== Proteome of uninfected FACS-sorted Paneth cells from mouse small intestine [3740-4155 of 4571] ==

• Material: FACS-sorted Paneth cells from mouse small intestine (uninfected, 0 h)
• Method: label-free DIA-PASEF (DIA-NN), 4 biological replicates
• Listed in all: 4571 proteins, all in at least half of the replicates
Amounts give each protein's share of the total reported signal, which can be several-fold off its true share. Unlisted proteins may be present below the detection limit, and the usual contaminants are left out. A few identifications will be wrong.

• Sh3glb2, Endophilin-B2: 13 ppm
• Nras, GTPase NRas: 13 ppm
• Tbrg4, FAST kinase domain-containing protein 4: 13 ppm
• Arhgap21, Rho GTPase-activating protein 21: 13 ppm
• Ano7, Anoctamin-7: 13 ppm
• Trappc9, Trafficking protein particle complex subunit 9: 13 ppm
• Gpr107, Protein GPR107: 13 ppm
• Rpp30, Ribonuclease P protein subunit p30: 13 ppm
• Rictor, Rapamycin-insensitive companion of mTOR: 13 ppm
• Pwp2, Periodic tryptophan protein 2 homolog: 13 ppm
• Q8WUR0, Protein C19orf12 homolog: 13 ppm
• Styk1, Tyrosine-protein kinase STYK1: 13 ppm
• Rap1gds1, Rap1 GTPase-GDP dissociation stimulator 1: 13 ppm
• Rchy1, RING finger and CHY zinc finger domain-containing protein 1: 13 ppm
• Lemd3, Inner nuclear membrane protein Man1: 13 ppm
• Mrpl1, Large ribosomal subunit protein uL1m: 13 ppm
• Ahsa2, Activator of 90 kDa heat shock protein ATPase homolog 2: 13 ppm
• Pigt, GPI-anchor transamidase component PIGT: 13 ppm
• Vrk3, Serine/threonine-protein kinase VRK3: 13 ppm
• Alg14, UDP-N-acetylglucosamine transferase subunit ALG14: 13 ppm
• Slx9, Ribosome biogenesis protein SLX9 homolog: 13 ppm
• Itpk1, Inositol-tetrakisphosphate 1-kinase: 12 ppm
• Dock5, Dedicator of cytokinesis protein 5: 12 ppm
• Patl1, Protein PAT1 homolog 1: 12 ppm
• Snx7, Sorting nexin-7: 12 ppm
• Kyat3, Kynurenine--oxoglutarate transaminase 3: 12 ppm
• Ccdc167, Coiled-coil domain-containing protein 167: 12 ppm
• Adcy6, Adenylate cyclase type 6: 12 ppm
• Fam83b, Protein FAM83B: 12 ppm
• Tap1, Antigen peptide transporter 1: 12 ppm
• Hsd17b2, Estradiol 17-beta-dehydrogenase 2: 12 ppm
• Endog, Endonuclease G, mitochondrial: 12 ppm
• Lancl2, LanC-like protein 2: 12 ppm
• Mrpl45, Large ribosomal subunit protein mL45: 12 ppm
• Wdr6, tRNA (34-2'-O)-methyltransferase regulator WDR6: 12 ppm
• Nqo1, NAD(P)H dehydrogenase [quinone] 1: 12 ppm
• Coq4, Ubiquinone biosynthesis protein COQ4 homolog, mitochondrial: 12 ppm
• Smchd1, Structural maintenance of chromosomes flexible hinge domain-containing protein 1: 12 ppm
• Prkci, Protein kinase C iota type: 12 ppm
• Ntpcr, Cancer-related nucleoside-triphosphatase homolog: 12 ppm
• Micall2, MICAL-like protein 2: 12 ppm
• Rnf214, RING finger protein 214: 12 ppm
• Dars2, Aspartate--tRNA ligase, mitochondrial: 12 ppm
• Derpc, Decreased expression in renal and prostate cancer protein: 12 ppm
• Ranbp10, Ran-binding protein 10: 12 ppm
• Nipbl, Nipped-B-like protein: 12 ppm
• Aifm2, Ferroptosis suppressor protein 1: 12 ppm
• Agps, Alkyldihydroxyacetonephosphate synthase, peroxisomal: 12 ppm
• Sfxn3, Sideroflexin-3: 12 ppm
• Slc2a1, Solute carrier family 2, facilitated glucose transporter member 1: 12 ppm
• Ptpn12, Tyrosine-protein phosphatase non-receptor type 12: 12 ppm
• Map2k7, Dual specificity mitogen-activated protein kinase kinase 7: 12 ppm
• Ecsit, Evolutionarily conserved signaling intermediate in Toll pathway, mitochondrial: 12 ppm
• Exd2, Exonuclease 3'-5' domain-containing protein 2: 12 ppm
• Agap1, Arf-GAP with GTPase, ANK repeat and PH domain-containing protein 1: 12 ppm
• Vamp4, Vesicle-associated membrane protein 4: 12 ppm
• Nfkb2, Nuclear factor NF-kappa-B p100 subunit: 12 ppm
• Cdc42bpg, Serine/threonine-protein kinase MRCK gamma: 12 ppm
• Ntmt1, N-terminal Xaa-Pro-Lys N-methyltransferase 1: 12 ppm
• Ctsl, Procathepsin L: 12 ppm
• Taf12, Transcription initiation factor TFIID subunit 12: 12 ppm
• Rnf2, E3 ubiquitin-protein ligase RING2: 12 ppm
• Pkn2, Serine/threonine-protein kinase N2: 12 ppm
• Trim33, E3 ubiquitin-protein ligase TRIM33: 12 ppm
• Ephb2, Ephrin type-B receptor 2: 12 ppm
• D17h6s53e, Uncharacterized protein C6orf47 homolog: 12 ppm
• Cdk6, Cyclin-dependent kinase 6: 12 ppm
• Ythdc2, 3'-5' RNA helicase YTHDC2: 12 ppm
• Zfand5, AN1-type zinc finger protein 5: 12 ppm
• Slc25a46, Mitochondrial outer membrane protein SLC25A46: 12 ppm
• Thoc7, THO complex subunit 7 homolog: 12 ppm
• Pfkfb4, 6-phosphofructo-2-kinase/fructose-2,6-bisphosphatase 4: 12 ppm
• Elovl5, Very long chain fatty acid elongase 5: 12 ppm
• Fntb, Protein farnesyltransferase subunit beta: 12 ppm
• Pik3c3, Phosphatidylinositol 3-kinase catalytic subunit type 3: 12 ppm
• Fam210a, Protein FAM210A: 12 ppm
• Pnpla6, Patatin-like phospholipase domain-containing protein 6: 12 ppm
• Afg3l1, Mitochondrial inner membrane m-AAA protease component AFG3L1: 12 ppm
• Sbno1, Protein strawberry notch homolog 1: 12 ppm
• Ppil3, Peptidyl-prolyl cis-trans isomerase-like 3: 12 ppm
• Pdpk1, 3-phosphoinositide-dependent protein kinase 1: 12 ppm
• Abhd13, Protein ABHD13: 12 ppm
• Rnasel, 2-5A-dependent ribonuclease: 12 ppm
• Fyco1, FYVE and coiled-coil domain-containing protein 1: 12 ppm
• Myd88, Myeloid differentiation primary response protein MyD88: 12 ppm
• Stxbp5, Syntaxin-binding protein 5: 12 ppm
• Mrtfb, Myocardin-related transcription factor B: 12 ppm
• Cdc40, Pre-mRNA-processing factor 17: 12 ppm
• Utp6, U3 small nucleolar RNA-associated protein 6 homolog: 12 ppm
• Steep1, STING ER exit protein: 12 ppm
• Mrpl32, Large ribosomal subunit protein bL32m: 12 ppm
• Vwa5b2, von Willebrand factor A domain-containing protein 5B2: 12 ppm
• Pdk1, [Pyruvate dehydrogenase (acetyl-transferring)] kinase isozyme 1, mitochondrial: 12 ppm
• Mbd1, Methyl-CpG-binding domain protein 1: 12 ppm
• Osbpl9, Oxysterol-binding protein-related protein 9: 12 ppm
• Mea1, Male-enhanced antigen 1: 12 ppm
• Hs1bp3, HCLS1-binding protein 3: 12 ppm
• Kiaa0319l, Dyslexia-associated protein KIAA0319-like protein: 12 ppm
• Pex3, Peroxisomal biogenesis factor 3: 12 ppm
• Mrpl55, Large ribosomal subunit protein mL55: 12 ppm
• Bcl10, B-cell lymphoma/leukemia 10: 12 ppm
• Pdlim7, PDZ and LIM domain protein 7: 12 ppm
• Fastkd2, FAST kinase domain-containing protein 2, mitochondrial: 12 ppm
• Cers4, Ceramide synthase 4: 12 ppm
• Rdh13, Retinol dehydrogenase 13: 12 ppm
• Cpeb2, Cytoplasmic polyadenylation element-binding protein 2: 12 ppm
• Mtmr9, Myotubularin-related protein 9: 12 ppm
• Tent4b, Terminal nucleotidyltransferase 4B: 12 ppm
• Rere, Arginine-glutamic acid dipeptide repeats protein: 12 ppm
• Erlin1, Erlin-1: 12 ppm
• Pars2, Probable proline--tRNA ligase, mitochondrial: 12 ppm
• Trim16, Tripartite motif-containing protein 16: 12 ppm
• Me1, NADP-dependent malic enzyme: 12 ppm
• Gpkow, G-patch domain and KOW motifs-containing protein: 12 ppm
• Rrp1b, Ribosomal RNA processing protein 1 homolog B: 12 ppm
• Mmaa, Methylmalonic aciduria type A homolog, mitochondrial: 12 ppm
• Ep300, Histone acetyltransferase p300: 12 ppm
• Mepce, 7SK snRNA methylphosphate capping enzyme: 12 ppm
• Naip2, Baculoviral IAP repeat-containing protein 1b: 12 ppm
• Specc1l, Cytospin-A: 12 ppm
• Fam177a1, Protein FAM177A1: 12 ppm
• Polr1g, DNA-directed RNA polymerase I subunit RPA34: 12 ppm
• Slc12a9, Solute carrier family 12 member 9: 12 ppm
• Nosip, Nitric oxide synthase-interacting protein: 12 ppm
• Oxnad1, Oxidoreductase NAD-binding domain-containing protein 1: 12 ppm
• Nsa2, Ribosome biogenesis protein NSA2 homolog: 12 ppm
• Nars2, Asparaginyl-tRNA synthetase: 11 ppm
• Ddx41, Probable ATP-dependent RNA helicase DDX41: 11 ppm
• Cdc34, Ubiquitin-conjugating enzyme E2 R1: 11 ppm
• Tgoln1, Trans-Golgi network integral membrane protein 1: 11 ppm
• Aars2, Alanine--tRNA ligase, mitochondrial: 11 ppm
• Phyh, Phytanoyl-CoA dioxygenase, peroxisomal: 11 ppm
• Zdhhc5, Palmitoyltransferase ZDHHC5: 11 ppm
• Ppfibp2, Liprin-beta-2: 11 ppm
• Sumf2, Inactive C-alpha-formylglycine-generating enzyme 2: 11 ppm
• Hpf1, Histone PARylation factor 1: 11 ppm
• Utp4, U3 small nucleolar RNA-associated protein 4 homolog: 11 ppm
• Uqcc5, Ubiquinol-cytochrome c reductase complex assembly factor 5: 11 ppm
• Tbc1d2, TBC1 domain family member 2A: 11 ppm
• Mrps25, Small ribosomal subunit protein mS25: 11 ppm
• Pola1, DNA polymerase alpha catalytic subunit: 11 ppm
• Lmtk2, Serine/threonine-protein kinase LMTK2: 11 ppm
• Gtf3c4, General transcription factor 3C polypeptide 4: 11 ppm
• Chmp4c, Charged multivesicular body protein 4c: 11 ppm
• Timm10b, Mitochondrial import inner membrane translocase subunit Tim10 B: 11 ppm
• Pmvk, Phosphomevalonate kinase: 11 ppm
• Gipc1, PDZ domain-containing protein GIPC1: 11 ppm
• Hnf1a, Hepatocyte nuclear factor 1-alpha: 11 ppm
• Gla, Alpha-galactosidase A: 11 ppm
• Cebpz, CCAAT/enhancer-binding protein zeta: 11 ppm
• Mycbp2, E3 ubiquitin-protein ligase MYCBP2: 11 ppm
• Pigw, Glucosaminyl-phosphatidylinositol-acyltransferase PIGW: 11 ppm
• Il10rb, Interleukin-10 receptor subunit beta: 11 ppm
• Nubp2, Cytosolic Fe-S cluster assembly factor NUBP2: 11 ppm
• Usp33, Ubiquitin carboxyl-terminal hydrolase 33: 11 ppm
• B3gnt7, UDP-GlcNAc:betaGal beta-1,3-N-acetylglucosaminyltransferase 7: 11 ppm
• Polr1e, DNA-directed RNA polymerase I subunit RPA49: 11 ppm
• Tbc1d10a, TBC1 domain family member 10A: 11 ppm
• Cyp2s1, Cytochrome P450 2S1: 11 ppm
• Ints10, Integrator complex subunit 10: 11 ppm
• Ctdp1, RNA polymerase II subunit A C-terminal domain phosphatase: 11 ppm
• Srbd1, S1 RNA-binding domain-containing protein 1: 11 ppm
• Acp2, Lysosomal acid phosphatase: 11 ppm
• Parp4, Protein mono-ADP-ribosyltransferase PARP4: 11 ppm
• Ankrd13a, Ankyrin repeat domain-containing protein 13A: 11 ppm
• Wdr7, WD repeat-containing protein 7: 11 ppm
• Atp2c2, Calcium-transporting ATPase type 2C member 2: 11 ppm
• Uqcc3, Ubiquinol-cytochrome-c reductase complex assembly factor 3: 11 ppm
• Hspb8, Heat shock protein beta-8: 11 ppm
• Ugt1a1, UDP-glucuronosyltransferase 1A1: 11 ppm
• Timm21, Mitochondrial import inner membrane translocase subunit Tim21: 11 ppm
• Eif2ak4, eIF-2-alpha kinase GCN2: 11 ppm
• Mrpl19, Large ribosomal subunit protein bL19m: 11 ppm
• Reps2, RalBP1-associated Eps domain-containing protein 2: 11 ppm
• Rab15, Ras-related protein Rab-15: 11 ppm
• Fam83e, Protein FAM83E: 11 ppm
• Atp6v0a1, V-type proton ATPase 116 kDa subunit a 1: 11 ppm
• Cwf19l1, CWF19-like protein 1: 11 ppm
• Nol9, Polynucleotide 5'-hydroxyl-kinase NOL9: 11 ppm
• Manba, Beta-mannosidase: 11 ppm
• Zc3hc1, Zinc finger C3HC-type protein 1: 11 ppm
• Tmem106b, Transmembrane protein 106B: 11 ppm
• Ikbkb, Inhibitor of nuclear factor kappa-B kinase subunit beta: 11 ppm
• Tyms, Thymidylate synthase: 11 ppm
• RtcA, RNA 3'-terminal phosphate cyclase: 11 ppm
• Supv3l1, ATP-dependent RNA helicase SUPV3L1, mitochondrial: 11 ppm
• Wdr70, WD repeat-containing protein 70: 11 ppm
• Naa40, N-alpha-acetyltransferase 40: 11 ppm
• Lmcd1, LIM and cysteine-rich domains protein 1: 11 ppm
• Sipa1l3, Signal-induced proliferation-associated 1-like protein 3: 11 ppm
• Pnisr, Arginine/serine-rich protein PNISR: 11 ppm
• Rpf1, Ribosome production factor 1: 11 ppm
• Palld, Palladin: 11 ppm
• Creb1, Cyclic AMP-responsive element-binding protein 1: 11 ppm
• Bin1, Myc box-dependent-interacting protein 1: 11 ppm
• Nfatc2, Nuclear factor of activated T-cells, cytoplasmic 2: 11 ppm
• Pip4p2, Type 2 phosphatidylinositol 4,5-bisphosphate 4-phosphatase: 11 ppm
• Mical2, [F-actin]-monooxygenase MICAL2: 11 ppm
• Atp7a, Copper-transporting ATPase 1: 11 ppm
• Pold2, DNA polymerase delta subunit 2: 11 ppm
• Mrpl14, Large ribosomal subunit protein uL14m: 11 ppm
• Galnt2, Polypeptide N-acetylgalactosaminyltransferase 2: 11 ppm
• Cxxc1, CXXC-type zinc finger protein 1: 11 ppm
• Sars2, Serine--tRNA ligase, mitochondrial: 11 ppm
• Tent5a, Terminal nucleotidyltransferase 5A: 11 ppm
• Mgat4a, Alpha-1,3-mannosyl-glycoprotein 4-beta-N-acetylglucosaminyltransferase A: 11 ppm
• S100a14, Protein S100-A14: 11 ppm
• Las1l, Ribosomal biogenesis protein LAS1L: 11 ppm
• Neu1, Sialidase-1: 11 ppm
• Pygl, Glycogen phosphorylase, liver form: 11 ppm
• Nbn, Nibrin: 11 ppm
• Chd2, Chromodomain-helicase-DNA-binding protein 2: 11 ppm
• Trmt1, tRNA (guanine(26)-N(2))-dimethyltransferase: 11 ppm
• Gga2, ADP-ribosylation factor-binding protein GGA2: 11 ppm
• Kiaa2013, Uncharacterized protein KIAA2013: 11 ppm
• Mrm3, rRNA methyltransferase 3, mitochondrial: 11 ppm
• Chm, Rab proteins geranylgeranyltransferase component A 1: 11 ppm
• Edem2, ER degradation-enhancing alpha-mannosidase-like protein 2: 11 ppm
• Tcf25, Ribosome quality control complex subunit TCF25: 11 ppm
• Lgalsl, Galectin-related protein: 10 ppm
• Smad3, Mothers against decapentaplegic homolog 3: 10 ppm
• Map3k20, Mitogen-activated protein kinase kinase kinase 20: 10 ppm
• Irak4, Interleukin-1 receptor-associated kinase 4: 10 ppm
• Ptpmt1, Phosphatidylglycerophosphatase and protein-tyrosine phosphatase 1: 10 ppm
• Ptpn9, Tyrosine-protein phosphatase non-receptor type 9: 10 ppm
• Trmu, Mitochondrial tRNA-specific 2-thiouridylase 1: 10 ppm
• Ube2f, NEDD8-conjugating enzyme UBE2F: 10 ppm
• Angel2, Protein angel homolog 2: 10 ppm
• Cds1, Phosphatidate cytidylyltransferase 1: 10 ppm
• Tmem45b, Transmembrane protein 45B: 10 ppm
• Sorl1, Sortilin-related receptor: 10 ppm
• Helb, DNA helicase B: 10 ppm
• Bid, BH3-interacting domain death agonist: 10 ppm
• Bak1, Bcl-2 homologous antagonist/killer: 10 ppm
• Ppil2, RING-type E3 ubiquitin-protein ligase PPIL2: 10 ppm
• Atp1b3, Sodium/potassium-transporting ATPase subunit beta-3: 10 ppm
• Sult1b1, Sulfotransferase 1B1: 10 ppm
• Lrch4, Leucine-rich repeat and calponin homology domain-containing protein 4: 10 ppm
• Gpam, Glycerol-3-phosphate acyltransferase 1, mitochondrial: 10 ppm
• Kri1, Protein KRI1 homolog: 10 ppm
• Amfr, E3 ubiquitin-protein ligase AMFR: 10 ppm
• Traf6, TNF receptor-associated factor 6: 10 ppm
• Dpysl3, Dihydropyrimidinase-related protein 3: 10 ppm
• Ankle2, Ankyrin repeat and LEM domain-containing protein 2: 10 ppm
• Arhgef28, Rho guanine nucleotide exchange factor 28: 10 ppm
• Ncor1, Nuclear receptor corepressor 1: 10 ppm
• Nelfcd, Negative elongation factor D: 10 ppm
• Gramd4, GRAM domain-containing protein 4: 10 ppm
• Mrpl44, Large ribosomal subunit protein mL44: 10 ppm
• Noc4l, Nucleolar complex protein 4 homolog: 10 ppm
• Smg8, Nonsense-mediated mRNA decay factor SMG8: 10 ppm
• Slc67a1, Solute carrier family 22 member 18: 10 ppm
• Ddx56, Probable ATP-dependent RNA helicase DDX56: 10 ppm
• Kif1c, Kinesin-like protein KIF1C: 10 ppm
• Utp20, Small subunit processome component 20 homolog: 10 ppm
• Tsen34, tRNA-splicing endonuclease subunit Sen34: 10 ppm
• Hcfc2, Host cell factor 2: 10 ppm
• Pip4p1, Type 1 phosphatidylinositol 4,5-bisphosphate 4-phosphatase: 10 ppm
• Tmem254, Transmembrane protein 254: 10 ppm
• Atp6v0a2, V-type proton ATPase 116 kDa subunit a 2: 10 ppm
• Hepacam2, HEPACAM family member 2: 10 ppm
• Ssbp1, Single-stranded DNA-binding protein, mitochondrial: 10 ppm
• Ube2o, (E3-independent) E2 ubiquitin-conjugating enzyme UBE2O: 10 ppm
• B3galt4, Beta-1,3-galactosyltransferase 4: 10 ppm
• Mcm3ap, Germinal-center associated nuclear protein: 10 ppm
• Sarg, Specifically androgen-regulated gene protein: 10 ppm
• Hgsnat, Heparan-alpha-glucosaminide N-acetyltransferase: 10 ppm
• Wdr41, WD repeat-containing protein 41: 10 ppm
• Slc25a16, Solute carrier family 25 member 16: 10 ppm
• Acot9, Acyl-coenzyme A thioesterase 9, mitochondrial: 10 ppm
• Marchf5, E3 ubiquitin-protein ligase MARCHF5: 10 ppm
• Mrps14, Small ribosomal subunit protein uS14m: 10 ppm
• Sdf2, Stromal cell-derived factor 2: 10 ppm
• Cdcp1, CUB domain-containing protein 1: 10 ppm
• Pigo, GPI ethanolamine phosphate transferase 3, catalytic subunit: 10 ppm
• Osbpl3, Oxysterol-binding protein-related protein 3: 10 ppm
• Slc25a51, Mitochondrial nicotinamide adenine dinucleotide transporter SLC25A51: 10 ppm
• Serinc1, Serine incorporator 1: 9.9 ppm
• Rbm19, Probable RNA-binding protein 19: 9.9 ppm
• Acnat1, Acyl-coenzyme A amino acid N-acyltransferase 1: 9.9 ppm
• Aoc1, Diamine oxidase [copper-containing]: 9.9 ppm
• Rufy3, Protein RUFY3: 9.9 ppm
• Smpdl3a, Cyclic GMP-AMP phosphodiesterase SMPDL3A: 9.9 ppm
• Fgfr1op2, FGFR1 oncogene partner 2 homolog: 9.9 ppm
• Ehmt1, Histone-lysine N-methyltransferase EHMT1: 9.8 ppm
• Med24, Mediator of RNA polymerase II transcription subunit 24: 9.8 ppm
• Slc7a6os, Probable RNA polymerase II nuclear localization protein SLC7A6OS: 9.8 ppm
• Trmt10c, tRNA methyltransferase 10 homolog C: 9.8 ppm
• Morc3, MORC family CW-type zinc finger protein 3: 9.8 ppm
• Pcm1, Pericentriolar material 1 protein: 9.8 ppm
• Entpd7, Ectonucleoside triphosphate diphosphohydrolase 7: 9.8 ppm
• Ggcx, Vitamin K-dependent gamma-carboxylase: 9.8 ppm
• Flot1, Flotillin-1: 9.7 ppm
• Ccpg1, Cell cycle progression protein 1: 9.7 ppm
• Tbrg1, Transforming growth factor beta regulator 1: 9.7 ppm
• Stat5b, Signal transducer and activator of transcription 5B: 9.7 ppm
• Atp11b, Phospholipid-transporting ATPase IF: 9.7 ppm
• Zfyve1, Zinc finger FYVE domain-containing protein 1: 9.7 ppm
• Hsd3b7, 3 beta-hydroxysteroid dehydrogenase type 7: 9.7 ppm
• Usp3, Ubiquitin carboxyl-terminal hydrolase 3: 9.7 ppm
• Mib1, E3 ubiquitin-protein ligase MIB1: 9.7 ppm
• Nr3c1, Glucocorticoid receptor: 9.7 ppm
• Mgat5, Alpha-1,6-mannosylglycoprotein 6-beta-N-acetylglucosaminyltransferase A: 9.7 ppm
• Khdc4, KH homology domain-containing protein 4: 9.6 ppm
• Phlda1, Pleckstrin homology-like domain family A member 1: 9.6 ppm
• Mal2, Protein MAL2: 9.6 ppm
• Tspan15, Tetraspanin-15: 9.6 ppm
• Pard3, Partitioning defective 3 homolog: 9.6 ppm
• Vps11, Vacuolar protein sorting-associated protein 11 homolog: 9.6 ppm
• Slc17a9, Voltage-gated purine nucleotide uniporter SLC17A9: 9.6 ppm
• Dcp1a, mRNA-decapping enzyme 1A: 9.6 ppm
• Mrps18a, Large ribosomal subunit protein mL66: 9.6 ppm
• Mrfap1, MORF4 family-associated protein 1: 9.6 ppm
• Timm22, Mitochondrial import inner membrane translocase subunit Tim22: 9.6 ppm
• Prkdc, DNA-dependent protein kinase catalytic subunit: 9.6 ppm
• Arhgap5, Rho GTPase-activating protein 5: 9.6 ppm
• Retsat, All-trans-retinol 13,14-reductase: 9.6 ppm
• Atad2, ATPase family AAA domain-containing protein 2: 9.5 ppm
• Endod1, Endonuclease domain-containing 1 protein: 9.5 ppm
• Cyp4f3, Cytochrome P450 4F3: 9.5 ppm
• Zdhhc6, Palmitoyltransferase ZDHHC6: 9.5 ppm
• Ces1e, Carboxylesterase 1E: 9.5 ppm
• Ncaph, Condensin complex subunit 2: 9.5 ppm
• Ints4, Integrator complex subunit 4: 9.5 ppm
• Tubg1, Tubulin gamma-1 chain: 9.5 ppm
• Ddx31, ATP-dependent DNA helicase DDX31: 9.5 ppm
• Gsdmc2, Gasdermin-C2: 9.4 ppm
• Rabif, Guanine nucleotide exchange factor MSS4: 9.4 ppm
• Ints11, Integrator complex subunit 11: 9.4 ppm
• Exog, Nuclease EXOG, mitochondrial: 9.4 ppm
• Dnajc19, Mitochondrial import inner membrane translocase subunit TIM14: 9.4 ppm
• Hells, Lymphocyte-specific helicase: 9.4 ppm
• Smcr8, Guanine nucleotide exchange protein SMCR8: 9.4 ppm
• Mlxipl, Carbohydrate-responsive element-binding protein: 9.4 ppm
• Exoc6, Exocyst complex component 6: 9.4 ppm
• Cdkal1, Threonylcarbamoyladenosine tRNA methylthiotransferase: 9.4 ppm
• Card19, Caspase recruitment domain-containing protein 19: 9.4 ppm
• Melk, Maternal embryonic leucine zipper kinase: 9.4 ppm
• Lamtor5, Ragulator complex protein LAMTOR5: 9.4 ppm
• Derl3, Derlin-3: 9.4 ppm
• Mgat1, Alpha-1,3-mannosyl-glycoprotein 2-beta-N-acetylglucosaminyltransferase: 9.3 ppm
• Grtp1, Growth hormone-regulated TBC protein 1: 9.3 ppm
• Gpat3, Glycerol-3-phosphate acyltransferase 3: 9.3 ppm
• Q8C5K5, Uncharacterized protein CXorf38 homolog: 9.3 ppm
• Cdk18, Cyclin-dependent kinase 18: 9.3 ppm
• Rab3b, Ras-related protein Rab-3B: 9.3 ppm
• Hacd2, Very-long-chain (3R)-3-hydroxyacyl-CoA dehydratase 2: 9.3 ppm
• Hck, Tyrosine-protein kinase HCK: 9.3 ppm
• Arhgef38, Rho guanine nucleotide exchange factor 38: 9.3 ppm
• Prmt7, Protein arginine N-methyltransferase 7: 9.2 ppm
• Chchd6, MICOS complex subunit Mic25: 9.2 ppm
• Tmprss2, Transmembrane protease serine 2: 9.2 ppm
• Ube2j1, Ubiquitin-conjugating enzyme E2 J1: 9.2 ppm
• Esf1, ESF1 homolog: 9.2 ppm
• Dqx1, ATP-dependent RNA helicase homolog DQX1: 9.2 ppm
• Tk1, Thymidine kinase, cytosolic: 9.2 ppm
• Tbc1d30, TBC1 domain family member 30: 9.2 ppm
• Tusc3, Dolichyl-diphosphooligosaccharide--protein glycosyltransferase subunit TUSC3: 9.2 ppm
• Ubl3, Ubiquitin-like protein 3: 9.1 ppm
• Blzf1, Golgin-45: 9.1 ppm
• Acsl3, Fatty acid CoA ligase Acsl3: 9.1 ppm
• Nup58, Nucleoporin p58/p45: 9.1 ppm
• Rasa4, Ras GTPase-activating protein 4: 9.1 ppm
• Tmem177, Transmembrane protein 177: 9.1 ppm
• Nek6, Serine/threonine-protein kinase Nek6: 9.1 ppm
• Hscb, Iron-sulfur cluster co-chaperone protein HscB: 9.1 ppm
• Flna, Filamin-A: 9 ppm
• Isy1, Pre-mRNA-splicing factor ISY1 homolog: 9 ppm
• Rnf126, E3 ubiquitin-protein ligase RNF126: 9 ppm
• Med12, Mediator of RNA polymerase II transcription subunit 12: 9 ppm
• Hira, Protein HIRA: 9 ppm
• Scg3, Secretogranin-3: 9 ppm
• Tmprss4, Transmembrane protease serine 4: 8.9 ppm
• Phf10, PHD finger protein 10: 8.9 ppm
• Ppp1r13l, RelA-associated inhibitor: 8.9 ppm
• Taf9, Transcription initiation factor TFIID subunit 9: 8.9 ppm
• Suz12, Polycomb protein Suz12: 8.9 ppm
• Pan3, PAN2-PAN3 deadenylation complex subunit Pan3: 8.9 ppm
• Epb41l4b, Band 4.1-like protein 4B: 8.9 ppm
• Hat1, Histone acetyltransferase type B catalytic subunit: 8.9 ppm
• Mkrn2, E3 ubiquitin-protein ligase makorin-2: 8.9 ppm
• Snip1, Smad nuclear-interacting protein 1: 8.9 ppm
• Vps26c, Vacuolar protein sorting-associated protein 26C: 8.8 ppm
• Amdhd2, N-acetylglucosamine-6-phosphate deacetylase: 8.8 ppm
• Senp3, Sentrin-specific protease 3: 8.8 ppm
• Cars2, Probable cysteine--tRNA ligase, mitochondrial: 8.8 ppm
• Rngtt, mRNA-capping enzyme: 8.8 ppm
• Rbm34, RNA-binding protein 34: 8.8 ppm
• Rptor, Regulatory-associated protein of mTOR: 8.8 ppm
• Decr2, Peroxisomal 2,4-dienoyl-CoA reductase [(3E)-enoyl-CoA-producing]: 8.8 ppm
• Abhd2, Monoacylglycerol lipase ABHD2: 8.8 ppm
• Actg2, Actin, gamma-enteric smooth muscle: 8.8 ppm
• Aatf, Protein AATF: 8.8 ppm
• Anapc4, Anaphase-promoting complex subunit 4: 8.8 ppm
• Fam3b, Protein FAM3B: 8.8 ppm
• Gimap1, GTPase IMAP family member 1: 8.8 ppm
• Bckdhb, 2-oxoisovalerate dehydrogenase subunit beta, mitochondrial: 8.8 ppm
• Eef1akmt2, EEF1A lysine methyltransferase 2: 8.8 ppm
• Degs2, Sphingolipid delta(4)-desaturase/C4-monooxygenase DES2: 8.7 ppm
• Leng8, Leukocyte receptor cluster member 8 homolog: 8.7 ppm
• Tbc1d23, TBC1 domain family member 23: 8.7 ppm
• Sgpp1, Sphingosine-1-phosphate phosphatase 1: 8.7 ppm
• Clrn3, Clarin-3: 8.7 ppm
• Utp23, rRNA-processing protein UTP23 homolog: 8.7 ppm
• Cobl, Protein cordon-bleu: 8.7 ppm
• Parp16, Protein mono-ADP-ribosyltransferase PARP16: 8.6 ppm
• Bcs1l, Mitochondrial chaperone BCS1: 8.6 ppm
• Man1b1, Endoplasmic reticulum mannosyl-oligosaccharide 1,2-alpha-mannosidase: 8.6 ppm
• Sbf1, Myotubularin-related protein 5: 8.6 ppm
• Sfxn2, Sideroflexin-2: 8.6 ppm
• Mtmr6, Phosphatidylinositol-3,5-bisphosphate 3-phosphatase MTMR6: 8.6 ppm
• Zfpm1, Zinc finger protein ZFPM1: 8.6 ppm
• Dnajb9, DnaJ homolog subfamily B member 9: 8.6 ppm
• Far2, Fatty acyl-CoA reductase 2: 8.6 ppm
• Rbfox2, RNA binding protein fox-1 homolog 2: 8.5 ppm
• Rcl1, RNA 3'-terminal phosphate cyclase-like protein: 8.5 ppm